NCU09892 proline--tRNA ligase in Neurospora crassa

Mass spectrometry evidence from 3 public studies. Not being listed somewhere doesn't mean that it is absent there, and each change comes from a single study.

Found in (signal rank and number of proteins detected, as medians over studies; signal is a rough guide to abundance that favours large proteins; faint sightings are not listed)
  conidia [#1400 of 3600 (1 study)]
  cultured cells [#1800 of 3200 (2 studies)]
  mycelium [#2000 of 3600 (1 study)]